## G3BP1 – Ras GTPase-activating protein-binding protein 1 in Homo sapiens (entries 1 to 240 of 1201)

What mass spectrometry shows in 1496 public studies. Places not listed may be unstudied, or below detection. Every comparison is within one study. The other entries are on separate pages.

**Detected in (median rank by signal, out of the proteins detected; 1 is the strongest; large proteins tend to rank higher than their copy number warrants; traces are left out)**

D283 Med cells; no. 38 of 9600 (1 study)
hESC-derived organoids; no. 92 of 7200 (1 study)
HCCLM3 cells; no. 100 of 5800 (1 study)
ACH-3P cells; no. 71 of 2600 (1 study)
SNU-423 cells; no. 130 of 6600 (1 study)
1321N1 cells; no. 200 of 11000 (1 study)
LP-1 cells; no. 170 of 8100 (1 study)
OE33 cells; no. 130 of 4600 (2 studies, 73 to 190)
Flp-In T-REx 293 cells; no. 190 of 8300 (1 study)
BxPC-3 cells; no. 130 of 3300 (3 studies, 120 to 220)
Patu-T cells; no. 120 of 2800 (1 study)
SCaBER cells; no. 160 of 5400 (1 study)
EGI-1 cells; no. 170 of 5800 (1 study)
OPM-2 cells; no. 200 of 8100 (1 study)
RC-K8 cells; no. 200 of 7800 (1 study)
SK-MEL-239 cells; no. 160 of 4700 (1 study)
glioma stem cells; no. 190 of 7000 (3 studies, 150 to 240)
BeWo b30 cells; no. 150 of 4000 (1 study)
C-28/I2 cells; no. 140 of 3800 (1 study)
1BR3-hTERT cells; no. 200 of 7400 (1 study)
Hep3B2.1-7 cells; no. 200 of 6600 (1 study)
colon cancer cells; no. 190 of 6100 (1 study)
A431/CCKBR cells; no. 140 of 3500 (1 study)
BLM cells; no. 220 of 7700 (1 study)
HEK293A cells; no. 160 of 4400 (1 study)
stem cell-derived islets; no. 170 of 4700 (1 study)
SNU-C5 cells (Homo sapiens with Escherichia coli); no. 240 of 9100 (1 study)
naive pluripotent stem cells; no. 170 of 4300 (1 study)
hCMEC/D3 cells; no. 200 of 5500 (2 studies, 190 to 210)
SNU-C5 cells; no. 240 of 8000 (1 study)
Flp-In 293 cells; no. 240 of 7700 (1 study)
SW1990 cells; no. 240 of 7000 (1 study)
OCI-Ly1 cells; no. 250 of 7900 (1 study)
WM-266-4 cells; no. 140 of 2500 (1 study)
MelJuSo cells; no. 210 of 5000 (2 studies, 160 to 260)
HEK293 Flp-In cells; no. 270 of 8400 (1 study)
T-REx-293 cells; no. 250 of 7100 (2 studies, 200 to 300)
SUIT-2.028 cells; no. 120 of 1700 (1 study)
SK-MEL-147 cells; no. 270 of 8000 (1 study)
glioblastoma stem cells; no. 160 of 2900 (2 studies, 120 to 200)
MEL202 R625G-DEG cells; no. 270 of 7900 (1 study)
Huh-7 Lunet cells; no. 160 of 2700 (1 study)
293T cells (Homo sapiens with Severe acute respiratory syndrome coronavirus 2); no. 270 of 7600 (1 study)
circulating osteoprogenitor cells; no. 170 of 2900 (1 study)
RS4;11 cells; no. 240 of 5800 (1 study)
cultured cancer cells; no. 290 of 8300 (1 study)
HMC3 cells; no. 280 of 8100 (2 studies, 190 to 380)
lymphoma cell lines; no. 300 of 9100 (1 study)
B-ALL cells; no. 140 of 1800 (1 study)
MDA-MB-436 cells; no. 130 of 1600 (1 study)
MNT-1 cells; no. 250 of 5800 (2 studies, 140 to 360)
SK-MEL-28 cells; no. 280 of 7000 (2 studies, 220 to 340)
embryonic stem cells; no. 290 of 7100 (6 studies, 120 to 530)
OECM-1 cells; no. 280 of 6700 (1 study)
A375 cells; no. 260 of 5500 (15 studies, middle half 210 to 300)
Expi293F cells; no. 200 of 3400 (1 study)
QBI-293 cells; no. 290 of 7000 (1 study)
induced pluripotent stem cells; no. 290 of 7000 (20 studies, middle half 200 to 360)
coronary artery endothelial cells; no. 220 of 3900 (4 studies, 180 to 600)
SK-MEL-2 cells; no. 290 of 6600 (1 study)
breast cell lines; no. 170 of 2300 (1 study)
SQ20B cells; no. 200 of 3200 (1 study)
RKO cells; no. 260 of 5200 (9 studies, middle half 240 to 420)
OVCAR-8 cells; no. 280 of 6000 (3 studies, 180 to 420)
A549 cells (Homo sapiens with Influenza B virus); no. 260 of 5300 (1 study)
A549-ACE2 cells (Homo sapiens with Severe acute respiratory syndrome coronavirus 2); no. 270 of 5700 (3 studies, 260 to 2000)
NCI-H1650 cells; no. 210 of 3300 (1 study)
anterior lens capsule; no. 270 of 5500 (1 study)
293T cells; no. 270 of 5400 (2 studies, 260 to 270)
HBEC3-KT cells; no. 250 of 4600 (1 study)
RD cells (Homo sapiens with Enterovirus A71); no. 190 of 2600 (1 study)
liver sinusoidal endothelial cells; no. 310 of 6800 (1 study)
WPMY-1 cells; no. 200 of 3100 (1 study)
H9 embryonic stem cells; no. 250 of 4600 (1 study)
UM-UC-3 cells; no. 240 of 4100 (2 studies, 160 to 320)
HCT-15 cells; no. 290 of 5900 (2 studies, 210 to 360)
bladder cancer cell lines; no. 260 of 4900 (1 study)
MD55A3 cells; no. 330 of 7700 (1 study)
brain endothelial cells; no. 350 of 8500 (1 study)
Merkel cell carcinoma xenograft tumor (Homo sapiens with Mus musculus); no. 400 of 11000 (1 study)
KBM-7 cells; no. 330 of 7500 (1 study)
HAP1 cells; no. 320 of 7000 (12 studies, middle half 260 to 460)
LS180 cells; no. 400 of 11000 (1 study)
KM12SM cells; no. 320 of 6700 (1 study)
BJ-5ta cells; no. 310 of 6400 (1 study)
triple-negative breast cancer cells; no. 180 of 2300 (1 study)
PNT1A cells; no. 280 of 5300 (1 study)
H1975 cells; no. 210 of 3000 (1 study)
SCC13 cells; no. 260 of 4400 (1 study)
GAMG cells; no. 330 of 7000 (2 studies, 220 to 440)
ERα-CALUX cells; no. 270 of 4700 (1 study)
internal thoracic artery endothelial cells; no. 220 of 3000 (1 study)
JSQ-3 cells; no. 230 of 3300 (1 study)
kidney endothelial cells; no. 370 of 8500 (1 study)
EBC-1 cells; no. 280 of 5000 (2 studies, 140 to 430)
PLB-985 cells; no. 310 of 5900 (1 study)
LS174T cells; no. 280 of 4700 (2 studies, 210 to 340)
LS1034 cells; no. 360 of 7900 (1 study)
H1688 cells; no. 190 of 2200 (1 study)
PL45 cells; no. 200 of 2500 (1 study)
DKFZ-BT40 cells; no. 300 of 5600 (1 study)
MOLT-16 cells; no. 240 of 3400 (1 study)
HPDE cells; no. 200 of 2500 (1 study)
A549-ACE2 cells (Homo sapiens with Severe acute respiratory syndrome-related coronavirus); no. 310 of 5700 (1 study)
telencephalic organoids; no. 310 of 5900 (1 study)
HUVEC-CS cells; no. 320 of 5900 (1 study)
HCT116 cells; no. 290 of 4900 (33 studies, middle half 230 to 400)
N/TERT keratinocytes; no. 280 of 4700 (1 study)
OCI-AML5 cells; no. 320 of 5900 (1 study)
trophectoderm-like cells; no. 390 of 8600 (1 study)
ECRF24 cells; no. 240 of 3300 (1 study)
UT-7 cells; no. 320 of 5900 (1 study)
SW480 cells; no. 340 of 6500 (9 studies, middle half 230 to 370)
ACHN cells; no. 250 of 3400 (1 study)
MOLT-4 cells; no. 310 of 5600 (2 studies, 230 to 400)
LUHMES cells; no. 290 of 4700 (2 studies, 280 to 310)
HK-2 cells; no. 290 of 4600 (2 studies, 280 to 300)
CCRF-CEM cells; no. 260 of 3600 (1 study)
SKOV3-IP1 cells; no. 340 of 6300 (1 study)
prostate cancer cells; no. 290 of 4500 (4 studies, 180 to 620)
HT-1080 cells; no. 300 of 5000 (5 studies, 220 to 670)
lung endothelial cells; no. 400 of 8500 (1 study)
RPTEC/TERT1 cells; no. 250 of 3300 (2 studies, 240 to 260)
JeKo-1 cells; no. 320 of 5500 (1 study)
pericytes (Homo sapiens with Severe acute respiratory syndrome coronavirus 2); no. 350 of 6500 (1 study)
Huh1 cells; no. 330 of 5900 (2 studies, 300 to 360)
iPSC-derived cardiomyocyte differentiation culture; no. 290 of 4400 (1 study)
H4 cells; no. 310 of 5100 (1 study)
A549 cells (Homo sapiens with Severe acute respiratory syndrome coronavirus 2); no. 280 of 4100 (4 studies, 180 to 470)
A549 cells (Homo sapiens with Human adenovirus C serotype 5); no. 330 of 5600 (1 study)
SD-1 cells; no. 330 of 5700 (1 study)
A1847 cells; no. 290 of 4400 (1 study)
A375R cells; no. 330 of 5600 (1 study)
low-grade serous ovarian carcinoma cell lines; no. 330 of 5500 (1 study)
neural stem cell spheroids; no. 230 of 2600 (1 study)
pancreatic cancer cell lines; no. 260 of 3500 (1 study)
pericytes (Homo sapiens with Human immunodeficiency virus 1 with Severe acute respiratory syndrome coronavirus 2); no. 360 of 6500 (1 study)
SW620 cells; no. 320 of 5000 (6 studies, 220 to 640)
RD cells; no. 390 of 7700 (2 studies, 350 to 430)
SaOS-2 cells; no. 370 of 7000 (1 study)
A549-ACE2 cells; no. 340 of 5700 (3 studies, 280 to 1900)
SUM159PT cells; no. 330 of 5600 (6 studies, 170 to 940)
NCM460 cells; no. 160 of 1300 (1 study)
A431 cells; no. 350 of 6200 (4 studies, 270 to 620)
VL-17A cells; no. 350 of 6100 (1 study)
activated CD4+ T cells; no. 260 of 3400 (1 study)
JHOC-5 cells; no. 370 of 6900 (2 studies, 340 to 400)
SKM-1 cells; no. 350 of 6000 (1 study)
P12-ICHIKAWA cells; no. 260 of 3300 (1 study)
HT-29 cells; no. 380 of 7100 (6 studies, 200 to 1100)
SU-DIPGXIII cells; no. 230 of 2600 (1 study)
OVCAR-3 cells; no. 390 of 7300 (3 studies, 240 to 670)
double-positive cells; no. 340 of 5800 (1 study)
KM12C cells; no. 380 of 6800 (1 study)
NCH82 cells; no. 230 of 2600 (1 study)
SCC61 cells; no. 260 of 3300 (1 study)
osteosarcoma cells; no. 390 of 7100 (1 study)
THP-1 cells (Homo sapiens with Semliki Forest virus); no. 320 of 4900 (1 study)
SK-N-BE(2) cells (Homo sapiens with Human alphaherpesvirus 3); no. 350 of 5600 (1 study)
HSB-2 cells; no. 270 of 3300 (1 study)
cholangiocytes; no. 400 of 7500 (1 study)
hTERT RPE-1 cells; no. 390 of 7100 (3 studies, 340 to 2100)
HGEK-16 gingival keratinocytes (Homo sapiens with Aggregatibacter aphrophilus with Aggregatibacter actinomycetemcomitans); no. 270 of 3300 (1 study)
pluripotent stem cells; no. 350 of 5600 (1 study)
22Rv1 cells; no. 340 of 5100 (9 studies, middle half 180 to 640)
A2780 cells; no. 370 of 6100 (4 studies, 260 to 480)
DU145 cells; no. 370 of 6200 (2 studies, 340 to 410)
BT-549 cells; no. 360 of 5900 (4 studies, 87 to 1100)
neural stem cells; no. 430 of 8400 (2 studies, 360 to 510)
gastric cancer cell lines; no. 410 of 7500 (1 study)
KARPAS-45 cells; no. 280 of 3400 (1 study)
OV81.2 cells; no. 400 of 7200 (1 study)
SK-BR-3 cells; no. 360 of 5600 (3 studies, 130 to 940)
U2OS cells; no. 330 of 4800 (20 studies, middle half 260 to 400)
HEK293 cells; no. 350 of 5400 (53 studies, middle half 250 to 430)
Ewing sarcoma cells; no. 410 of 7300 (1 study)
ES-2 cells; no. 340 of 4800 (1 study)
NT2-D1 cells; no. 340 of 4800 (1 study)
H226 cells; no. 270 of 3100 (1 study)
PEER cells; no. 280 of 3400 (1 study)
cardiac endothelial cells; no. 450 of 8400 (1 study)
HCC1937 cells; no. 310 of 4100 (1 study)
HMEC-1 cells; no. 280 of 3300 (1 study)
HPNE cells; no. 350 of 4900 (1 study)
SK-HEP-1 cells; no. 300 of 3600 (1 study)
MFM223 and MDA-MB-231 cells; no. 410 of 6900 (1 study)
ALL-SIL cells; no. 280 of 3300 (1 study)
HEK293T cells; no. 340 of 4700 (50 studies, middle half 220 to 470)
2102Ep cells; no. 280 of 3200 (1 study)
Ramos cells; no. 340 of 4500 (5 studies, 220 to 370)
HUVEC; no. 390 of 6000 (7 studies, 290 to 690)
prostate cancer organoids; no. 430 of 7100 (1 study)
pancreatic cancer cells; no. 400 of 6300 (3 studies, 190 to 1400)
OCI-AML3 cells; no. 340 of 4300 (3 studies, 210 to 450)
HGEK-16 gingival keratinocytes; no. 280 of 3100 (1 study)
H4 neuroglioma cells; no. 300 of 3500 (1 study)
AC16 cells (Homo sapiens with Severe acute respiratory syndrome coronavirus 2); no. 340 of 4400 (1 study)
JJN-3 cells; no. 470 of 8400 (1 study)
A549 cells; no. 400 of 6200 (33 studies, middle half 330 to 540)
U-87 MG cells; no. 370 of 5200 (4 studies, 300 to 1000)
HFF-1 cells (Homo sapiens with Human betaherpesvirus 5); no. 370 of 5100 (1 study)
blood outgrowth endothelial cells; no. 470 of 8300 (1 study)
aortic smooth muscle cells; no. 380 of 5300 (1 study)
OCI-AML2 cells; no. 380 of 5200 (2 studies, 350 to 400)
Panc-1 cells; no. 380 of 5300 (9 studies, middle half 280 to 540)
LPS141 cells; no. 420 of 6600 (1 study)
H1944 cells; no. 270 of 2700 (1 study)
MIA PaCa-2 cells; no. 370 of 5000 (12 studies, middle half 260 to 400)
DLD-1 cells; no. 320 of 3800 (9 studies, middle half 280 to 480)
giant cell tumor of bone cells; no. 440 of 7000 (1 study)
H1299 cells; no. 440 of 7300 (3 studies, 280 to 570)
EA.hy926 cells; no. 460 of 7900 (2 studies, 310 to 620)
HPB-ALL cells; no. 300 of 3200 (1 study)
Huh7 cells (Homo sapiens with Severe acute respiratory syndrome coronavirus 2); no. 400 of 5900 (2 studies, 390 to 410)
liver endothelial cells; no. 490 of 8400 (1 study)
cultured adipocytes; no. 410 of 6000 (1 study)
hepatic stellate cells; no. 430 of 6400 (1 study)
NT2 cells; no. 420 of 6100 (2 studies, 320 to 520)
SU.86.86 cells; no. 480 of 7900 (1 study)
PANC-1 and stellate cell co-culture; no. 250 of 2200 (1 study)
IGROV1 cells; no. 390 of 5200 (1 study)
Calu-3 cells; no. 470 of 7400 (2 studies, 370 to 570)
EOL-1 cells; no. 420 of 5900 (1 study)
HPAC cells; no. 270 of 2400 (3 studies, 250 to 600)
MDA-MB-231 cells; no. 350 of 4100 (40 studies, middle half 290 to 490)
urothelial cells (Homo sapiens with BK polyomavirus); no. 480 of 7500 (1 study)
SK-OV-3 cells; no. 320 of 3400 (6 studies, 100 to 520)
SIG-M5 cells; no. 420 of 5800 (1 study)
Calu-3 cells (Homo sapiens with Severe acute respiratory syndrome coronavirus 2); no. 470 of 7400 (4 studies, 350 to 650)
SK-N-BE(2)-C cells; no. 380 of 4700 (1 study)
dermal microvascular endothelial cells; no. 450 of 6700 (2 studies, 240 to 660)
LOUCY cells; no. 330 of 3600 (1 study)
92-1 cells; no. 300 of 2900 (1 study)
acute myeloid leukemia cells; no. 360 of 4300 (1 study)
LN-18 cells; no. 260 of 2300 (1 study)
DKFZ-BT66 cells; no. 420 of 5700 (1 study)
MDA-MB-468 cells; no. 420 of 5600 (5 studies, 260 to 790)
iPSC-derived myoblasts; no. 420 of 5700 (1 study)
Kasumi-1 cells; no. 380 of 4500 (3 studies, 350 to 1100)
Jurkat cells; no. 420 of 5600 (19 studies, middle half 280 to 520)